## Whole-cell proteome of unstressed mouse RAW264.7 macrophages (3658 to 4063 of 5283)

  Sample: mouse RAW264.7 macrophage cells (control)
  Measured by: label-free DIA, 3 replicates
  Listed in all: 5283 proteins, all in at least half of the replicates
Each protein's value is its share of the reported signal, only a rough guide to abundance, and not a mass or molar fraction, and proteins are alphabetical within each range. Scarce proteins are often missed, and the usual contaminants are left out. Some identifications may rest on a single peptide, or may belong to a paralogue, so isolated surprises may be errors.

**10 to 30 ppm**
  Abcc4 ATP-binding cassette sub-family C member 4 [E9Q236]
  Abi2 Abl interactor 2 [P62484]
  Abt1 Activator of basal transcription 1 [Q9QYL7]
  Acsf2 Medium-chain acyl-CoA ligase ACSF2, mitochondrial [Q8VCW8]
  Adar Double-stranded RNA-specific adenosine deaminase [Q99MU3]
  Add1 Alpha-adducin [Q9QYC0]
  Adgre1 Adhesion G protein-coupled receptor E1 [Q61549]
  Aebp2 Zinc finger protein AEBP2 [Q9Z248]
  Agfg2 Arf-GAP domain and FG repeat-containing protein 2 [Q80WC7]
  Agmo Alkylglycerol monooxygenase [Q8BS35]
  Ahsa2 Activator of 90 kDa heat shock protein ATPase homolog 2 [Q8N9S3]
  Akt1s1 Proline-rich AKT1 substrate 1 [Q9D1F4]
  Alg3 Dol-P-Man:Man(5)GlcNAc(2)-PP-Dol alpha-1,3-mannosyltransferase [Q8K2A8]
  Alkbh3 Alpha-ketoglutarate-dependent dioxygenase alkB homolog 3 [Q8K1E6]
  Alkbh6 Probable RNA/DNA demethylase ALKBH6 [Q8K2U2]
  Amfr E3 ubiquitin-protein ligase AMFR [Q9R049]
  Anapc7 Anaphase-promoting complex subunit 7 [Q9WVM3]
  Ankrd28 Serine/threonine-protein phosphatase 6 regulatory ankyrin repeat subunit A [Q505D1]
  Anks1a Ankyrin repeat and SAM domain-containing protein 1A [P59672]
  Ap3s2 AP-3 complex subunit sigma-2 [Q8BSZ2]
  Arfgap1 ADP-ribosylation factor GTPase-activating protein 1 [Q9EPJ9]
  Arhgap27 Rho GTPase-activating protein 27 [A2AB59]
  Arhgap5 Rho GTPase-activating protein 5 [P97393]
  Arl6ip6 ADP-ribosylation factor-like protein 6-interacting protein 6 [Q8BH07]
  Armt1 Damage-control phosphatase ARMT1 [A6H630]
  Arpin Arpin [Q9D0A3]
  Arrdc1 Arrestin domain-containing protein 1 [Q99KN1]
  Ascc2 Activating signal cointegrator 1 complex subunit 2 [Q91WR3]
  Atl2 Atlastin-2 [Q6PA06]
  Atm Serine-protein kinase ATM [Q62388]
  Atp2c1 Calcium-transporting ATPase type 2C member 1 [Q80XR2]
  Atp6v0a2 V-type proton ATPase 116 kDa subunit a 2 [P15920]
  Atp7a Copper-transporting ATPase 1 [Q64430]
  Atxn2 Ataxin-2 [O70305]
  Bbx HMG box transcription factor BBX [Q8VBW5]
  Bcl2l13 Bcl-2-like protein 13 [P59017]
  Bloc1s1 Biogenesis of lysosome-related organelles complex 1 subunit 1 [O55102]
  Bnip3 BCL2/adenovirus E1B 19 kDa protein-interacting protein 3 [O55003]
  Bpnt2 Golgi-resident adenosine 3',5'-bisphosphate 3'-phosphatase [Q80V26]
  Brd7 Bromodomain-containing protein 7 [O88665]
  Btf3l4 Transcription factor BTF3 homolog 4 [Q9CQH7]
  Carnmt1 Carnosine N-methyltransferase [Q80UY1]
  Casp9 Caspase-9 [Q8C3Q9]
  Ccdc9 Coiled-coil domain-containing protein 9 [Q8VC31]
  Ccnd1 G1/S-specific cyclin-D1 [P25322]
  Ccnt1 Cyclin-T1 [Q9QWV9]
  Cd72 B-cell differentiation antigen CD72 [P21855]
  Cdc26 Anaphase-promoting complex subunit CDC26 [Q99JP4]
  Cdc42bpb Serine/threonine-protein kinase MRCK beta [Q7TT50]
  Cdk12 Cyclin-dependent kinase 12 [Q14AX6]
  Cdk7 Cyclin-dependent kinase 7 [Q03147]
  Cep43 Centrosomal protein 43 [Q66JX5]
  Cers6 Ceramide synthase 6 [Q8C172]
  Chchd5 Coiled-coil-helix-coiled-coil-helix domain-containing protein 5 [Q9CQP3]
  Chchd7 Coiled-coil-helix-coiled-coil-helix domain-containing protein 7 [Q8K2Q5]
  Chd7/Chd9 Chromodomain-helicase-DNA-binding protein 7 [A2AJK6]
  Chmp1b2 Charged multivesicular body protein 1B2 [Q9CQD4]
  Chmp6 Charged multivesicular body protein 6 [P0C0A3]
  Clasp1 CLIP-associating protein 1 [Q80TV8]
  Clcn3 H(+)/Cl(-) exchange transporter 3 [P51791]
  Cln5 Bis(monoacylglycero)phosphate synthase CLN5 [Q3UMW8]
  Cmc2 COX assembly mitochondrial protein 2 homolog [Q8K199]
  Cmtr1 Cap-specific mRNA (nucleoside-2'-O-)-methyltransferase 1 [Q9DBC3]
  Cog2 Conserved oligomeric Golgi complex subunit 2 [Q921L5]
  Cog3 Conserved oligomeric Golgi complex subunit 3 [Q8CI04]
  Coil Coilin [Q5SU73]
  Coq5 2-methoxy-6-polyprenyl-1,4-benzoquinol methylase, mitochondrial [Q9CXI0]
  Coq8b Atypical kinase COQ8B, mitochondrial [Q566J8]
  Cr1l Complement component receptor 1-like protein [Q64735]
  Csnk1d Casein kinase I isoform delta [Q9DC28]
  Cwc25 Pre-mRNA-splicing factor CWC25 homolog [Q9DBF7]
  Cyb5r4 Cytochrome b5 reductase 4 [Q3TDX8]
  Cyp27a1 Sterol 26-hydroxylase, mitochondrial [Q9DBG1]
  D2hgdh D-2-hydroxyglutarate dehydrogenase, mitochondrial [Q8CIM3]
  Dcun1d1 DCN1-like protein 1 [Q9QZ73]
  Dcxr L-xylulose reductase [Q91X52]
  Ddx28 Probable ATP-dependent RNA helicase DDX28 [Q9CWT6]
  Ddx49 Probable ATP-dependent RNA helicase DDX49 [Q4FZF3]
  Degs1 Sphingolipid delta(4)-desaturase DES1 [O09005]
  Deptor DEP domain-containing mTOR-interacting protein [Q570Y9]
  Derl2 Derlin-2 [Q8BNI4]
  Dffa DNA fragmentation factor subunit alpha [O54786]
  Dhrs9 Dehydrogenase/reductase SDR family member 9 [Q58NB6]
  Dip2b Disco-interacting protein 2 homolog B [Q3UH60]
  Dipk2a Divergent protein kinase domain 2A [Q3USZ8]
  Dis3l DIS3-like exonuclease 1 [Q8C0S1]
  Dmac1 Distal membrane-arm assembly complex protein 1 [Q9CQ00]
  Dnajb12 DnaJ homolog subfamily B member 12 [Q9QYI4]
  Dock11 Dedicator of cytokinesis protein 11 [A2AF47]
  Dpcd Protein DPCD [Q8BPA8]
  Dph2 2-(3-amino-3-carboxypropyl)histidine synthase subunit 2 [Q9CR25]
  Dpy19l1 Protein C-mannosyl-transferase DPY19L1 [A6X919]
  Dst Dystonin [Q91ZU6]
  Dtd2 D-aminoacyl-tRNA deacylase 2 [Q8BHA3]
  Dtx3l E3 ubiquitin-protein ligase DTX3L [Q3UIR3]
  Eef1akmt1 EEF1A lysine methyltransferase 1 [Q9CY45]
  Eef1akmt2 EEF1A lysine methyltransferase 2 [Q9D853]
  Ehbp1l1 EH domain-binding protein 1-like protein 1 [Q99MS7]
  Ehmt2 Histone-lysine N-methyltransferase EHMT2 [Q9Z148]
  Eif1ad Probable RNA-binding protein EIF1AD [Q3THJ3]
  Eif4ebp1 Eukaryotic translation initiation factor 4E-binding protein 1 [Q60876]
  Elf1 ETS-related transcription factor Elf-1 [Q60775]
  Elp6 Elongator complex protein 6 [Q8BK75]
  Emc10 ER membrane protein complex subunit 10 [Q3TAS6]
  Epn1 Epsin-1 [Q80VP1]
  Eps8 Epidermal growth factor receptor kinase substrate 8 [Q08509]
  Ercc6l DNA excision repair protein ERCC-6-like [Q8BHK9]
  Ergic2 Endoplasmic reticulum-Golgi intermediate compartment protein 2 [Q9CR89]
  Eri3 ERI1 exoribonuclease 3 [Q8C460]
  Exoc1 Exocyst complex component 1 [Q8R3S6]
  Fbxl20 F-box/LRR-repeat protein 20 [Q9CZV8]
  Fbxo3 F-box only protein 3 [Q9DC63]
  Fbxo6 F-box only protein 6 [Q9QZN4]
  Fmc1 Protein FMC1 homolog [Q9CR13]
  Fnbp4 Formin-binding protein 4 [Q6ZQ03]
  Fv4 Retrovirus-related Env polyprotein from Fv-4 locus [P11370]
  Fyttd1 UAP56-interacting factor [Q91Z49]
  Gabpb2 GA-binding protein subunit beta-2 [P81069]
  Galns N-acetylgalactosamine-6-sulfatase [Q571E4]
  Gca Grancalcin [Q8VC88]
  Gfer FAD-linked sulfhydryl oxidase ALR [P56213]
  Gins2 DNA replication complex GINS protein PSF2 [Q9D600]
  Glul Glutamine synthetase [P15105]
  Glyatl3 Glycine-N-acyltransferase-like protein 3 [E9Q5L8]
  Gmeb1 Glucocorticoid modulatory element-binding protein 1 [Q9JL60]
  Gne Bifunctional UDP-N-acetylglucosamine 2-epimerase/N-acetylmannosamine kinase [Q91WG8]
  Golga2 Golgin subfamily A member 2 [Q921M4]
  Golga7 Golgin subfamily A member 7 [Q91W53]
  Golim4 Golgi integral membrane protein 4 [Q8BXA1]
  Golph3l Golgi phosphoprotein 3-like [Q8R088]
  Gpatch8 G patch domain-containing protein 8 [A2A6A1]
  Guf1 Translation factor Guf1, mitochondrial [Q8C3X4]
  Haus3 HAUS augmin-like complex subunit 3 [Q8QZX2]
  Heatr5b HEAT repeat-containing protein 5B [Q8C547]
  Heatr6 HEAT repeat-containing protein 6 [Q6P1G0]
  Hemk2 Methyltransferase HEMK2 [Q6SKR2]
  Hikeshi Protein Hikeshi [Q9DD02]
  Hip1 Huntingtin-interacting protein 1 [Q8VD75]
  Hira Protein HIRA [Q61666]
  Hpgds Hematopoietic prostaglandin D synthase [Q9JHF7]
  Hs1bp3 HCLS1-binding protein 3 [Q3TC93]
  Hscb Iron-sulfur cluster co-chaperone protein HscB [Q8K3A0]
  Hspa1b/Hspa1a Heat shock 70 kDa protein 1B [P17879]
  Ifnar2 Interferon alpha/beta receptor 2 [O35664]
  Ikzf1 DNA-binding protein Ikaros [Q03267]
  Ilvbl 2-hydroxyacyl-CoA lyase 2 [Q8BU33]
  Ints14 Integrator complex subunit 14 [Q8R3P6]
  Ints9 Integrator complex subunit 9 [Q8K114]
  Itprid2 Protein ITPRID2 [Q922B9]
  Kat7 Histone acetyltransferase KAT7 [Q5SVQ0]
  Katna1 Katanin p60 ATPase-containing subunit A1 [Q9WV86]
  Kcmf1 E3 ubiquitin-protein ligase KCMF1 [Q80UY2]
  Kifap3 Kinesin-associated protein 3 [P70188]
  Kifbp KIF-binding protein [Q6ZPU9]
  Kin DNA/RNA-binding protein KIN17 [Q8K339]
  Kri1 Protein KRI1 homolog [Q8VDQ9]
  Ktn1 Kinectin [Q61595]
  L3hypdh Trans-L-3-hydroxyproline dehydratase [Q9CXA2]
  Lhpp Phospholysine phosphohistidine inorganic pyrophosphate phosphatase [Q9D7I5]
  Limd2 LIM domain-containing protein 2 [Q8BGB5]
  Lpgat1 Acyl-CoA:lysophosphatidylglycerol acyltransferase 1 [Q91YX5]
  Lrba Lipopolysaccharide-responsive and beige-like anchor protein [Q9ESE1]
  Lrch3 DISP complex protein LRCH3 [Q8BVU0]
  Lrrc20 Leucine-rich repeat-containing protein 20 [Q8CI70]
  Lrrc8c Volume-regulated anion channel subunit LRRC8C [Q8R502]
  LRWD1 Leucine-rich repeat and WD repeat-containing protein 1 [Q8BUI3]
  Lsm5 U6 snRNA-associated Sm-like protein LSm5 [P62322]
  Ltn1 E3 ubiquitin-protein ligase listerin [Q6A009]
  Luzp1 Leucine zipper protein 1 [Q8R4U7]
  Man1a1 Mannosyl-oligosaccharide 1,2-alpha-mannosidase IA [P45700]
  Man1a2 Mannosyl-oligosaccharide 1,2-alpha-mannosidase IB [P39098]
  Manba Beta-mannosidase [Q8K2I4]
  Map2k4 Dual specificity mitogen-activated protein kinase kinase 4 [P47809]
  Mboat7 Membrane-bound acylglycerophosphatidylinositol O-acyltransferase MBOAT7 [Q8CHK3]
  Mcat Malonyl-CoA-acyl carrier protein transacylase, mitochondrial [Q8R3F5]
  Mcrip2 MAPK regulated corepressor interacting protein 2 [Q9CQB2]
  Me1 NADP-dependent malic enzyme [P06801]
  Med14 Mediator of RNA polymerase II transcription subunit 14 [A2ABV5]
  Med15 Mediator of RNA polymerase II transcription subunit 15 [Q924H2]
  Med25 Mediator of RNA polymerase II transcription subunit 25 [Q8VCB2]
  Med30 Mediator of RNA polymerase II transcription subunit 30 [Q9CQI9]
  Med4 Mediator of RNA polymerase II transcription subunit 4 [Q9CQA5]
  Mef2a Myocyte-specific enhancer factor 2A [Q60929]
  Mef2c Myocyte-specific enhancer factor 2C [Q8CFN5]
  Mepce 7SK snRNA methylphosphate capping enzyme [Q8K3A9]
  Metap2 Methionine aminopeptidase 2 [O08663]
  Mfap1a/Mfap1b Microfibrillar-associated protein 1A [C0HKD8]
  Mff Mitochondrial fission factor [Q6PCP5]
  Mia3 Transport and Golgi organization protein 1 homolog [Q8BI84]
  Micos10 MICOS complex subunit Mic10 [Q7TNS2]
  Micu2 Calcium uptake protein 2, mitochondrial [Q8CD10]
  Mindy1 Ubiquitin carboxyl-terminal hydrolase MINDY-1 [Q76LS9]
  Mitf Microphthalmia-associated transcription factor [Q08874]
  Mlh1 DNA mismatch repair protein Mlh1 [Q9JK91]
  Mllt11 Protein AF1q [P97783]
  Mpc2 Mitochondrial pyruvate carrier 2 [Q9D023]
  Mprip Myosin phosphatase Rho-interacting protein [P97434]
  Mrfap1 MORF4 family-associated protein 1 [Q9CQL7]
  Mrpl54 Large ribosomal subunit protein mL54 [Q9CPW3]
  Mrps11 Small ribosomal subunit protein uS11m [Q9DCA2]
  Mrps35 Small ribosomal subunit protein mS35 [Q8BJZ4]
  Msra Mitochondrial peptide methionine sulfoxide reductase [Q9D6Y7]
  Mt-Cyb Cytochrome b [P00158]
  Mtch1 Mitochondrial carrier homolog 1 [Q791T5]
  Mtg1 Mitochondrial ribosome-associated GTPase 1 [Q8R2R6]
  Mtmr2 Phosphatidylinositol-3,5-bisphosphate 3-phosphatase MTMR2 [Q9Z2D1]
  Mtnd1 NADH-ubiquinone oxidoreductase chain 1 [P03888]
  Mtx2 Metaxin-2 [O88441]
  Mzt1 Mitotic-spindle organizing protein 1 [Q8BUR9]
  Nat2 Arylamine N-acetyltransferase 2 [P50295]
  Ncapg2 Condensin-2 complex subunit G2 [Q6DFV1]
  Ncor1 Nuclear receptor corepressor 1 [Q60974]
  Ndufaf4 NADH dehydrogenase [ubiquinone] 1 alpha subcomplex assembly factor 4 [Q9D1H6]
  Ndufaf7 Protein arginine methyltransferase NDUFAF7, mitochondrial [Q9CWG8]
  Nectin1 Nectin-1 [Q9JKF6]
  Nelfa Negative elongation factor A [Q8BG30]
  Nfya Nuclear transcription factor Y subunit alpha [P23708]
  Ngrn Neugrin [Q99KS2]
  Nlrp3 NACHT, LRR and PYD domains-containing protein 3 [Q8R4B8]
  Nme6 Nucleoside diphosphate kinase 6 [O88425]
  Nmt2 Glycylpeptide N-tetradecanoyltransferase 2 [O70311]
  Noc3l Nucleolar complex protein 3 homolog [Q8VI84]
  Nom1 Nucleolar MIF4G domain-containing protein 1 [Q3UFM5]
  Nop9 Nucleolar protein 9 [Q8BMC4]
  Nsmce1 Non-structural maintenance of chromosomes element 1 homolog [Q9D720]
  Nsun5 28S rRNA (cytosine-C(5))-methyltransferase [Q8K4F6]
  Nt5c3b 7-methylguanosine phosphate-specific 5'-nucleotidase [Q3UFY7]
  Ocrl Inositol polyphosphate 5-phosphatase OCRL [Q6NVF0]
  Oog3 Oogenesin-3 [Q3UWY1]
  Opa3 Optic atrophy 3 protein homolog [Q505D7]
  Orc1 Origin recognition complex subunit 1 [Q9Z1N2]
  Orc5 Origin recognition complex subunit 5 [Q9WUV0]
  Osbpl2 Oxysterol-binding protein-related protein 2 [Q8BX94]
  Osbpl9 Oxysterol-binding protein-related protein 9 [A2A8Z1]
  Otud4 OTU domain-containing protein 4 [B2RRE7]
  Oxsm 3-oxoacyl-[acyl-carrier-protein] synthase, mitochondrial [Q9D404]
  P2rx4 P2X purinoceptor 4 [Q9JJX6]
  Parg Poly(ADP-ribose) glycohydrolase [O88622]
  Parn Poly(A)-specific ribonuclease PARN [Q8VDG3]
  Parp14 Protein mono-ADP-ribosyltransferase PARP14 [Q2EMV9]
  Parp3 Protein mono-ADP-ribosyltransferase PARP3 [Q3ULW8]
  Pbxip1 Pre-B-cell leukemia transcription factor-interacting protein 1 [Q3TVI8]
  Pcif1 mRNA (2'-O-methyladenosine-N(6)-)-methyltransferase [P59114]
  Pck1 Phosphoenolpyruvate carboxykinase, cytosolic [GTP] [Q9Z2V4]
  Pcm1 Pericentriolar material 1 protein [Q9R0L6]
  Pcnx3 Pecanex-like protein 3 [Q8VI59]
  Pea15 Astrocytic phosphoprotein PEA-15 [Q62048]
  Pelo Protein pelota homolog [Q80X73]
  Pex5 Peroxisomal targeting signal 1 receptor [O09012]
  Pgap2 Acyltransferase PGAP2 [Q3TQR0]
  Pggt1b Geranylgeranyl transferase type-1 subunit beta [Q8BUY9]
  Phc2 Polyhomeotic-like protein 2 [Q9QWH1]
  Phip PH-interacting protein [Q8VDD9]
  Phpt1 14 kDa phosphohistidine phosphatase [Q9DAK9]
  Pigs GPI-anchor transamidase component PIGS [Q6PD26]
  Pigt GPI-anchor transamidase component PIGT [Q8BXQ2]
  Pigu GPI-anchor transamidase component PIGU [Q8K358]
  Pik3r2 Phosphatidylinositol 3-kinase regulatory subunit beta [O08908]
  Pkp2 Plakophilin-2 [Q9CQ73]
  Plekha1 Pleckstrin homology domain-containing family A member 1 [Q8BUL6]
  Plin2 Perilipin-2 [P43883]
  Pml Protein PML [Q60953]
  Pnisr Arginine/serine-rich protein PNISR [A2AJT4]
  Poglut2 Protein O-glucosyltransferase 2 [Q9JHP7]
  Pogz Pogo transposable element with ZNF domain [Q8BZH4]
  Pold4 DNA polymerase delta subunit 4 [Q9CWP8]
  Polr1a DNA-directed RNA polymerase I subunit RPA1 [O35134]
  Polr2i DNA-directed RNA polymerase II subunit RPB9 [P60898]
  Pou2f1 POU domain, class 2, transcription factor 1 [P25425]
  Ppil2 RING-type E3 ubiquitin-protein ligase PPIL2 [Q9D787]
  Ppil4 Peptidyl-prolyl cis-trans isomerase-like 4 [Q9CXG3]
  Ppm1f Protein phosphatase 1F [Q8CGA0]
  Ppp1r13l RelA-associated inhibitor [Q5I1X5]
  Ppp2r2d Serine/threonine-protein phosphatase 2A 55 kDa regulatory subunit B delta isoform [Q925E7]
  Prag1 Inactive tyrosine-protein kinase PRAG1 [Q571I4]
  Prcp Lysosomal Pro-X carboxypeptidase [Q7TMR0]
  Prkar2b cAMP-dependent protein kinase type II-beta regulatory subunit [P31324]
  Prkci Protein kinase C iota type [Q62074]
  Psmd10 26S proteasome non-ATPase regulatory subunit 10 [Q9Z2X2]
  Psme4 Proteasome activator complex subunit 4 [Q5SSW2]
  Ptp4a2 Protein tyrosine phosphatase type IVA 2 [O70274]
  Pus10 tRNA pseudouridine synthase Pus10 [Q9D3U0]
  Q3TQI7 Splicing factor C9orf78 homolog
  Q3U6N9 UPF0488 protein C8orf33 homolog
  Q8R3Y5 Uncharacterized protein C19orf47 homolog
  Q9D7E4 UPF0449 protein C19orf25 homolog
  Qrsl1 Glutamyl-tRNA(Gln) amidotransferase subunit A, mitochondrial [Q9CZN8]
  Rab24 Ras-related protein Rab-24 [P35290]
  Rab27a Ras-related protein Rab-27A [Q9ERI2]
  Rab9a Ras-related protein Rab-9A [Q9R0M6]
  Rabac1 Prenylated Rab acceptor protein 1 [Q9Z0S9]
  Ralgapb Ral GTPase-activating protein subunit beta [Q8BQZ4]
  Ranbp9 Ran-binding protein 9 [P69566]
  Rbm5 RNA-binding protein 5 [Q91YE7]
  Rcor1 REST corepressor 1 [Q8CFE3]
  Rdh14 Retinol dehydrogenase 14 [Q9ERI6]
  Rgs19 Regulator of G-protein signaling 19 [Q9CX84]
  Ric8a Chaperone Ric-8A [Q3TIR3]
  Rif1 Telomere-associated protein RIF1 [Q6PR54]
  Rmdn1 Regulator of microtubule dynamics protein 1 [Q9DCV4]
  Rnaseh2b Ribonuclease H2 subunit B [Q80ZV0]
  RO60 RNA-binding protein Ro60 [O08848]
  Rp1l1 Retinitis pigmentosa 1-like 1 protein [Q8CGM2]
  Rprd2 Regulation of nuclear pre-mRNA domain-containing protein 2 [Q6NXI6]
  Rps6ka4 Ribosomal protein S6 kinase alpha-4 [Q9Z2B9]
  Rps6ka5 Ribosomal protein S6 kinase alpha-5 [Q8C050]
  Rps6kb1 Ribosomal protein S6 kinase beta-1 [Q8BSK8]
  Rxrb Retinoic acid receptor RXR-beta [P28704]
  Sap130 Histone deacetylase complex subunit SAP130 [Q8BIH0]
  Sap30bp SAP30-binding protein [Q02614]
  Sar1a Small COPII coat GTPase SAR1A [P36536]
  Sbf1 Myotubularin-related protein 5 [Q6ZPE2]
  Scaf4 SR-related and CTD-associated factor 4 [Q7TSH6]
  Scd2/Scd1/Scd3 Stearoyl-CoA desaturase 2 [P13011]
  Sco1 Protein SCO1 homolog, mitochondrial [Q5SUC9]
  Scoc Short coiled-coil protein [Q78YZ6]
  Sdhd Succinate dehydrogenase [ubiquinone] cytochrome b small subunit, mitochondrial [Q9CXV1]
  Sgpp1 Sphingosine-1-phosphate phosphatase 1 [Q9JI99]
  Sh2d5 SH2 domain-containing protein 5 [Q8JZW5]
  Slain2 SLAIN motif-containing protein 2 [Q8CI08]
  Slc12a4 Solute carrier family 12 member 4 [Q9JIS8]
  Slc30a6 Zinc transporter 6 [Q8BJM5]
  Slc35a1 CMP-sialic acid transporter [Q61420]
  Slc39a10 Zinc transporter ZIP10 [Q6P5F6]
  Slc4a7 Sodium bicarbonate cotransporter 3 [Q8BTY2]
  Smarcal1 SWI/SNF-related matrix-associated actin-dependent regulator of chromatin subfamily A-like protein 1 [Q8BJL0]
  Smc5 Structural maintenance of chromosomes protein 5 [Q8CG46]
  Sntb2 Beta-2-syntrophin [Q61235]
  Snx14 Sorting nexin-14 [Q8BHY8]
  Snx24 Sorting nexin-24 [Q9CRB0]
  Spg21 Maspardin [Q9CQC8]
  Spryd7 SPRY domain-containing protein 7 [Q3TFQ1]
  Sqor Sulfide:quinone oxidoreductase, mitochondrial [Q9R112]
  Srp19 Signal recognition particle 19 kDa protein [Q9D7A6]
  Stam2 Signal transducing adapter molecule 2 [O88811]
  Stambp STAM-binding protein [Q9CQ26]
  Stim1 Stromal interaction molecule 1 [P70302]
  Stx16 Syntaxin-16 [Q8BVI5]
  Stx18 Syntaxin-18 [Q8VDS8]
  Suds3 Sin3 histone deacetylase corepressor complex component SDS3 [Q8BR65]
  Sugp1 SURP and G-patch domain-containing protein 1 [Q8CH02]
  Suv39h1 Histone-lysine N-methyltransferase SUV39H1 [O54864]
  Syf2 Pre-mRNA-splicing factor SYF2 [Q9D198]
  Syk Tyrosine-protein kinase SYK [P48025]
  Synj1 Synaptojanin-1 [Q8CHC4]
  Taf9 Transcription initiation factor TFIID subunit 9 [Q8VI33]
  Tanc1 Protein TANC1 [Q0VGY8]
  Tbc1d13 TBC1 domain family member 13 [Q8R3D1]
  Tbce Tubulin-specific chaperone E [Q8CIV8]
  Tbcel Tubulin-specific chaperone cofactor E-like protein [Q8C5W3]
  Tbk1 Serine/threonine-protein kinase TBK1 [Q9WUN2]
  Tbrg1 Transforming growth factor beta regulator 1 [Q3UB74]
  Tdp1 Tyrosyl-DNA phosphodiesterase 1 [Q8BJ37]
  Tent4b Terminal nucleotidyltransferase 4B [Q68ED3]
  Thoc7 THO complex subunit 7 homolog [Q7TMY4]
  Timm10b Mitochondrial import inner membrane translocase subunit Tim10 B [Q9WV96]
  Timmdc1 Complex I assembly factor TIMMDC1, mitochondrial [Q8BUY5]
  Tkfc Triokinase/FMN cyclase [Q8VC30]
  Tle3 Transducin-like enhancer protein 3 [Q08122]
  Tmem135 Transmembrane protein 135 [Q9CYV5]
  Tmem50b Transmembrane protein 50B [Q9D1X9]
  Tmem97 Sigma intracellular receptor 2 [Q8VD00]
  Tnpo2 Transportin-2 [Q99LG2]
  Tomm20 Mitochondrial import receptor subunit TOM20 homolog [Q9DCC8]
  Tor1aip2 Torsin-1A-interacting protein 2 [Q8BYU6]
  Tox4 TOX high mobility group box family member 4 [Q8BU11]
  Tpm2 Tropomyosin beta chain [P58774]
  Trappc11 Trafficking protein particle complex subunit 11 [B2RXC1]
  Trappc13 Trafficking protein particle complex subunit 13 [Q3TIR1]
  Trappc2 Trafficking protein particle complex subunit 2 [Q9CQP2]
  Trim14 Tripartite motif-containing protein 14 [Q8BVW3]
  Trir Telomerase RNA component interacting RNase [Q9D735]
  Trp53i11 Tumor protein p53-inducible protein 11 [Q4QQM4]
  Tsen2 tRNA-splicing endonuclease subunit Sen2 [Q6P7W5]
  Ttc38 Tetratricopeptide repeat protein 38 [A3KMP2]
  Uba7 Ubiquitin-like modifier-activating enzyme 7 [Q9DBK7]
  Ube2f NEDD8-conjugating enzyme UBE2F [Q9CY34]
  Ubxn6 UBX domain-containing protein 6 [Q99PL6]
  Uhrf1 E3 ubiquitin-protein ligase UHRF1 [Q8VDF2]
  Uimc1 BRCA1-A complex subunit RAP80 [Q5U5Q9]
  Unc119 Protein unc-119 homolog A [Q9Z2R6]
  Uqcc1 Ubiquinol-cytochrome c reductase complex assembly factor 1 [Q9CWU6]
  Use1 Vesicle transport protein USE1 [Q9CQ56]
  Usp16 Ubiquitin carboxyl-terminal hydrolase 16 [Q99LG0]
  Usp48 Ubiquitin carboxyl-terminal hydrolase 48 [Q3V0C5]
  Vars2 Valine--tRNA ligase, mitochondrial [Q3U2A8]
  Vil1 Villin-1 [Q62468]
  Vps13a Intermembrane lipid transfer protein VPS13A [Q5H8C4]
  Washc2 WASH complex subunit 2 [Q6PGL7]
  Wdfy1 WD repeat and FYVE domain-containing protein 1 [E9Q4P1]
  Wdr33 pre-mRNA 3' end processing protein WDR33 [Q8K4P0]
  Wdr41 WD repeat-containing protein 41 [Q3UDP0]
  Wdr48 WD repeat-containing protein 48 [Q8BH57]
  Wdr6 tRNA (34-2'-O)-methyltransferase regulator WDR6 [Q99ME2]
  Wnk2 Serine/threonine-protein kinase WNK2 [Q3UH66]
  Xrcc6 X-ray repair cross-complementing protein 6 [P23475]
  Ypel5 Protein yippee-like 5 [P62700]
  Zfand1 AN1-type zinc finger protein 1 [Q8BFR6]
  Znf511 Zinc finger protein 511 [Q6P0X2]
  Znf598 E3 ubiquitin-protein ligase ZNF598 [Q80YR4]
  Zng1 Zinc-regulated GTPase metalloprotein activator 1 [Q8VEH6]
  Znhit2 Zinc finger HIT domain-containing protein 2 [Q9QY66]
  Znhit6 Box C/D snoRNA protein 1 [Q3UFB2]
  Znrf2 E3 ubiquitin-protein ligase ZNRF2 [Q71FD5]
  Zwilch Protein zwilch homolog [Q8R060]
  Zwint Outer kinetochore KNL1 complex subunit ZWINT [Q9CQU5]